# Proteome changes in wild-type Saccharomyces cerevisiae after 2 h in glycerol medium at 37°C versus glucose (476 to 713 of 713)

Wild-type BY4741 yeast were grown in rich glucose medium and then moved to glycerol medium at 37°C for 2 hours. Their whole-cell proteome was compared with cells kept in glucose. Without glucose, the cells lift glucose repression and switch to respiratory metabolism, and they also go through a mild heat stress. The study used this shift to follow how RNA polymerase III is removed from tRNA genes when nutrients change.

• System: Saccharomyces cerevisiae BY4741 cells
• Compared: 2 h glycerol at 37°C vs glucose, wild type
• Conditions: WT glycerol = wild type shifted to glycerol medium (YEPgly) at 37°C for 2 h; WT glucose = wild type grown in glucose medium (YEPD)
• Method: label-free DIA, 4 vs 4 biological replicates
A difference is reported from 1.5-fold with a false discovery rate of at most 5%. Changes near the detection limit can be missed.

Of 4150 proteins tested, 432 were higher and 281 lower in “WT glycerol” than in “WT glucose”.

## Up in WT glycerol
Gene name,Name,Fold change
ATG33,Autophagy-related protein 33,2-fold
HYM1,Protein HYM1,1.9-fold
HUL5,E3 ubiquitin-protein ligase HUL5,1.9-fold
UBC8,Ubiquitin-conjugating enzyme E2-24 kDa,1.9-fold
ENV7,Serine/threonine-protein kinase ENV7,1.9-fold
DIF1,Damage-regulated import facilitator 1,1.9-fold
UBP9,Ubiquitin carboxyl-terminal hydrolase 9,1.9-fold
PMC1,Calcium-transporting ATPase 2,1.9-fold
COX8,"Cytochrome c oxidase subunit 8, mitochondrial",1.9-fold
ATG7,Ubiquitin-like modifier-activating enzyme ATG7,1.9-fold
YBR056W,Uncharacterized glycosyl hydrolase YBR056W,1.9-fold
PLB1,Lysophospholipase 1,1.9-fold
KAP120,Importin beta-like protein KAP120,1.9-fold
YPL247C,WD repeat-containing protein YPL247C,1.9-fold
NGR1,Negative growth regulatory protein NGR1,1.9-fold
QCR7,"Cytochrome b-c1 complex subunit 7, mitochondrial",1.9-fold
YNL115C,Uncharacterized vacuolar membrane protein YNL115C,1.9-fold
ECM4,Glutathione S-transferase omega-like 2,1.9-fold
YKL065W-A,Uncharacterized protein YKL065W-A,1.9-fold
YCP4,Flavoprotein-like protein YCP4,1.9-fold
APE1,Vacuolar aminopeptidase 1,1.9-fold
MPM1,Mitochondrial peculiar membrane protein 1,1.9-fold
OPI10,Protein OPI10,1.9-fold
YAP6,AP-1-like transcription factor YAP6,1.8-fold
MDG1,Signal transduction protein MDG1,1.8-fold
YJR098C,Uncharacterized protein YJR098C,1.8-fold
YPS1,Aspartic proteinase 3,1.8-fold
ISU1,"Iron sulfur cluster assembly protein 1, mitochondrial",1.8-fold
CYT1,"Cytochrome c1, heme protein, mitochondrial",1.8-fold
LAM4,Membrane-anchored lipid-binding protein LAM4,1.8-fold
VPS21,Vacuolar protein sorting-associated protein 21,1.8-fold
SUR1,Mannosyl phosphorylinositol ceramide synthase SUR1,1.8-fold
YLR271W,Uncharacterized protein YLR271W,1.8-fold
FIT2,Facilitator of iron transport 2,1.8-fold
COX6,"Cytochrome c oxidase subunit 6, mitochondrial",1.8-fold
HOF1,Cytokinesis protein 2,1.8-fold
XKS1,Xylulose kinase,1.8-fold
LDH1,Lipid droplet hydrolase 1,1.8-fold
YLR326W,Uncharacterized membrane protein YLR326W,1.8-fold
ARE2,Sterol O-acyltransferase 2,1.8-fold
YJL133C-A,Uncharacterized protein YJL133C-A,1.8-fold
UBX3,UBX domain-containing protein 3,1.8-fold
GRX1,Glutaredoxin-1,1.8-fold
COX4,"Cytochrome c oxidase subunit 4, mitochondrial",1.8-fold
ODC1,Mitochondrial 2-oxodicarboxylate carrier 1,1.8-fold
YBL029C-A,UPF0768 protein YBL029C-A,1.8-fold
LDO16,Lipid droplet organization protein LDO16,1.8-fold
PEX31,Peroxisomal membrane protein PEX31,1.8-fold
PST2,Protoplast secreted protein 2,1.8-fold
LAP3,"Cysteine proteinase 1, mitochondrial",1.8-fold
GRE3,NADPH-dependent aldose reductase GRE3,1.8-fold
JEN1,Carboxylic acid transporter protein homolog,1.8-fold
PIG2,GSY2-interacting protein PIG2,1.8-fold
YET3,Endoplasmic reticulum transmembrane protein 3,1.8-fold
RCR2,Protein RCR2,1.8-fold
PEX29,Peroxisomal membrane protein PEX29,1.7-fold
MSF1,"Phenylalanine--tRNA ligase, mitochondrial",1.7-fold
AIM41,"Altered inheritance of mitochondria protein 41, mitochondrial",1.7-fold
YGL159W,Uncharacterized protein YGL159W,1.7-fold
YLL032C,KH domain-containing protein YLL032C,1.7-fold
COR1,"Cytochrome b-c1 complex subunit 1, mitochondrial",1.7-fold
PIN3,[PSI+] inducibility protein 3,1.7-fold
YGR122W,Uncharacterized protein YGR122W,1.7-fold
NSG2,Protein NSG2,1.7-fold
TGL1,Sterol esterase TGL1,1.7-fold
LSP1,Sphingolipid long chain base-responsive protein LSP1,1.7-fold
ABZ1,Aminodeoxychorismate synthase,1.7-fold
YAP1801,Clathrin coat assembly protein AP180A,1.7-fold
RRD2,Serine/threonine-protein phosphatase 2A activator 2,1.7-fold
MDH2,"Malate dehydrogenase, cytoplasmic",1.7-fold
ZTA1,Probable quinone oxidoreductase,1.7-fold
NAS2,Probable 26S proteasome regulatory subunit p27,1.7-fold
PGC1,Phosphatidylglycerol phospholipase C,1.7-fold
ATG42,Vacuolar serine-type carboxypeptidase ATG42,1.7-fold
PSK1,Serine/threonine-protein kinase PSK1,1.7-fold
YPT52,GTP-binding protein YPT52,1.7-fold
RAV1,Regulator of V-ATPase in vacuolar membrane protein 1,1.7-fold
CYC3,Holocytochrome-c synthase,1.7-fold
MET13,Methylenetetrahydrofolate reductase 2,1.7-fold
YGR266W,Uncharacterized protein YGR266W,1.7-fold
YOR022C,"Probable phospholipase YOR022C, mitochondrial",1.7-fold
YJL016W,Uncharacterized protein YJL016W,1.7-fold
COX2,Cytochrome c oxidase subunit 2,1.7-fold
SNX41,Sorting nexin-41,1.7-fold
KGD1,"2-oxoglutarate dehydrogenase, mitochondrial",1.7-fold
ROY1,Non-SCF-type F-box protein ROY1,1.7-fold
COX13,"Cytochrome c oxidase subunit 13, mitochondrial",1.7-fold
YOP1,Protein YOP1,1.7-fold
CAR1,Arginase,1.7-fold
IML2,Inclusion body clearance protein IML2,1.7-fold
TDH1,Glyceraldehyde-3-phosphate dehydrogenase 1,1.7-fold
HSL7,Protein arginine N-methyltransferase HSL7,1.7-fold
GCV2,"Glycine dehydrogenase (decarboxylating), mitochondrial",1.7-fold
ACH1,Acetyl-CoA hydrolase,1.7-fold
MRX9,MIOREX complex component 9,1.7-fold
YJR096W,Uncharacterized oxidoreductase YJR096W,1.7-fold
SLM1,"Phosphatidylinositol 4,5-bisphosphate-binding protein SLM1",1.7-fold
SPT23,Protein SPT23,1.7-fold
WTM1,Transcriptional modulator WTM1,1.7-fold
ATG44,Mitofissin,1.7-fold
GUP1,Membrane-bound O-acyltransferase GUP1,1.7-fold
PCP1,"Rhomboid protein 1, mitochondrial",1.7-fold
BAT2,"Branched-chain-amino-acid aminotransferase, cytosolic",1.7-fold
MDH1,"Malate dehydrogenase, mitochondrial",1.7-fold
PEP12,Syntaxin PEP12,1.7-fold
AIM23,"Altered inheritance of mitochondria protein 23, mitochondrial",1.7-fold
NHP6B,Non-histone chromosomal protein 6B,1.7-fold
SOL1,6-phosphogluconolactonase-like protein 1,1.7-fold
COS9,Protein COS9,1.6-fold
YKU70,ATP-dependent DNA helicase II subunit 1,1.6-fold
YBR053C,Uncharacterized protein YBR053C,1.6-fold
MDR1,GTPase-activating protein GYP2,1.6-fold
YSC83,UPF0744 protein YSC83,1.6-fold
VID30,GID complex subunit 1,1.6-fold
MIX14,Mitochondrial intermembrane space cysteine motif-containing protein MIX14,1.6-fold
YRR1,Zinc finger transcription factor YRR1,1.6-fold
PYC1/PYC2,Pyruvate carboxylase 1,1.6-fold
AZF1,Transcription factor AZF1,1.6-fold
UBP15,Ubiquitin carboxyl-terminal hydrolase 15,1.6-fold
SNC2,Synaptobrevin homolog 2,1.6-fold
APE2,"Aminopeptidase 2, mitochondrial",1.6-fold
TPK2,cAMP-dependent protein kinase type 2,1.6-fold
ATG22,Autophagy-related protein 22,1.6-fold
PEX30,Peroxisomal membrane protein PEX30,1.6-fold
ATO3,Ammonia transport outward protein 3,1.6-fold
DSC3,DSC E3 ubiquitin ligase complex subunit 3,1.6-fold
SCO2,"Protein SCO2, mitochondrial",1.6-fold
RPL15B,Large ribosomal subunit protein eL15B,1.6-fold
SUR7,Protein SUR7,1.6-fold
YGL108C,Uncharacterized protein YGL108C,1.6-fold
CCC1,Protein CCC1,1.6-fold
RAS2,Ras-like protein 2,1.6-fold
FRA1,Putative Xaa-Pro aminopeptidase FRA1,1.6-fold
CMK1,Calcium/calmodulin-dependent protein kinase I,1.6-fold
CHO2,Phosphatidylethanolamine N-methyltransferase,1.6-fold
DUF1,DUB-associated factor 1,1.6-fold
YPR127W,Putative pyridoxal reductase,1.6-fold
MMT2,Mitochondrial metal transporter 2,1.6-fold
RCN2,Regulator of calcineurin 2,1.6-fold
CAF130,Protein CAF130,1.6-fold
SIC1,Protein SIC1,1.6-fold
RGT1,Glucose transport transcription regulator RGT1,1.6-fold
URA8,CTP synthase 2,1.6-fold
SRP72,Signal recognition particle subunit SRP72,1.6-fold
ATG3,Autophagy-related protein 3,1.6-fold
COX9,"Cytochrome c oxidase subunit 9, mitochondrial",1.6-fold
ETP1,RING finger protein ETP1,1.6-fold
GGA1,ADP-ribosylation factor-binding protein GGA1,1.6-fold
YNL320W,Uncharacterized membrane protein YNL320W,1.6-fold
MRP8,Uncharacterized protein MRP8,1.6-fold
TCM62,Mitochondrial chaperone TCM62,1.6-fold
YOR020W-A,Uncharacterized protein YOR020W-A,1.6-fold
DGA1,Diacylglycerol O-acyltransferase 1,1.6-fold
SDH2,"Succinate dehydrogenase [ubiquinone] iron-sulfur subunit, mitochondrial",1.6-fold
GPB2,Guanine nucleotide-binding protein subunit beta 2,1.6-fold
ADH5,Alcohol dehydrogenase 5,1.6-fold
QCR2,"Cytochrome b-c1 complex subunit 2, mitochondrial",1.6-fold
FMP40,"Protein adenylyltransferase SelO, mitochondrial",1.6-fold
GPI12,N-acetylglucosaminyl-phosphatidylinositol de-N-acetylase,1.6-fold
RIM11,Serine/threonine-protein kinase RIM11/MSD1,1.6-fold
PHO81,Phosphate system positive regulatory protein PHO81,1.6-fold
AAC3/PET9,"ADP,ATP carrier protein 3",1.6-fold
SOK1,Protein SOK1,1.6-fold
PMT7,Probable dolichyl-phosphate-mannose--protein mannosyltransferase 7,1.5-fold
AIM10,"Probable proline--tRNA ligase, mitochondrial",1.5-fold
YDL012C,Lipid-anchored protein YDL012C,1.5-fold
ADP1,Probable ATP-dependent permease,1.5-fold
SMF3,Iron transporter SMF3,1.5-fold
AST2,Protein AST2,1.5-fold
ORM1,Protein ORM1,1.5-fold
MDM1,Structural protein MDM1,1.5-fold
NTA1,Protein N-terminal amidase,1.5-fold
TGL5,Triacylglycerol lipase 5,1.5-fold
SHY1,Cytochrome oxidase assembly protein SHY1,1.5-fold
COX5B,"Cytochrome c oxidase subunit 5B, mitochondrial",1.5-fold
PAN2,PAN2-PAN3 deadenylation complex catalytic subunit PAN2,1.5-fold
PET9,"ADP,ATP carrier protein 2",1.5-fold
TFB6,General transcription and DNA repair factor IIH subunit TFB6,1.5-fold
COQ4,"Ubiquinone biosynthesis protein COQ4, mitochondrial",1.5-fold
MYO3,Myosin-3,1.5-fold
YSC84,Protein YSC84,1.5-fold
SSD1,Protein SSD1,1.5-fold
DDR48,Stress protein DDR48,1.5-fold
RFX1,RFX-like DNA-binding protein RFX1,1.5-fold
LAP2,Leucine aminopeptidase 2,1.5-fold
CSN12,Cop9 signalosome complex subunit 12,1.5-fold
ARA1,D-arabinose dehydrogenase [NAD(P)+] heavy chain,1.5-fold
YNL208W,Uncharacterized protein YNL208W,1.5-fold
JSN1,Protein JSN1,1.5-fold

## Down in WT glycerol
Gene,Description,Fold change
HOS2,Probable histone deacetylase HOS2,1.6-fold
FRQ1,Calcium-binding protein NCS-1,1.6-fold
MRC1,Mediator of replication checkpoint protein 1,1.6-fold
KIN3,Serine/threonine-protein kinase KIN3,1.6-fold
YDR514C,Uncharacterized protein YDR514C,1.6-fold
SCS7,Ceramide very long chain fatty acid hydroxylase SCS7,1.6-fold
NSE4,Non-structural maintenance of chromosome element 4,1.6-fold
FAP7,Adenylate kinase isoenzyme 6 homolog FAP7,1.6-fold
TOS1,"Probable circularly permuted 1,3-beta-glucanase TOS1",1.6-fold
YAP3,AP-1-like transcription factor YAP3,1.6-fold
SAN1,Protein SAN1,1.6-fold
CMC1,COX assembly mitochondrial protein,1.6-fold
BCK2,Protein BCK2,1.6-fold
GAT1,Transcriptional regulatory protein GAT1,1.6-fold
ALY2,Arrestin-related trafficking adapter 3,1.6-fold
MCH4,Probable transporter MCH4,1.6-fold
ALK2,Serine/threonine-protein kinase Haspin homolog ALK2,1.6-fold
BAP3,Valine amino-acid permease,1.6-fold
NOP4,Nucleolar protein 4,1.6-fold
TRE2,Putative zinc metalloprotease TRE2,1.6-fold
AIM20,Altered inheritance of mitochondria protein 20,1.6-fold
YML119W,Uncharacterized protein YML119W,1.6-fold
MET2,Homoserine O-acetyltransferase,1.6-fold
RLP24,Ribosome biogenesis protein RLP24,1.6-fold
TOS4,Protein TOS4,1.5-fold
BUD14,Bud site selection protein 14,1.5-fold
CPR8,Peptidyl-prolyl cis-trans isomerase CYP8,1.5-fold
CIN8,Kinesin-like protein CIN8,1.5-fold
RTG3,Retrograde regulation protein 3,1.5-fold
VTH1/VTH2,VPS10 homolog 1,1.5-fold
YGL039W,Putative uncharacterized oxidoreductase YGL039W,1.5-fold
MTC5,Maintenance of telomere capping protein 5,1.5-fold
CDC34,Ubiquitin-conjugating enzyme E2-34 kDa,1.5-fold
FAF1,Protein FAF1,1.5-fold
CTF8,Chromosome transmission fidelity protein 8,1.5-fold
CHA1,Catabolic L-serine/threonine dehydratase,1.5-fold
SDT1,Suppressor of disruption of TFIIS,1.5-fold
MIP1,DNA polymerase gamma,1.5-fold
NUF2,Kinetochore protein NUF2,1.5-fold
AUR1,Inositol phosphorylceramide synthase catalytic subunit AUR1,1.5-fold
NOG2,Nucleolar GTP-binding protein 2,1.5-fold
FET3,Iron transport multicopper oxidase FET3,1.5-fold
ZDS2,Protein ZDS2,1.5-fold
POL32,DNA polymerase delta subunit 3,1.5-fold
MUM2,Protein MUM2,1.5-fold
RPC11,DNA-directed RNA polymerase III subunit RPC10,1.5-fold
BOL3,BolA-like protein 3,1.5-fold
IKS1,Probable serine/threonine-protein kinase IKS1,1.5-fold
YNL234W,Uncharacterized globin-like protein YNL234W,1.5-fold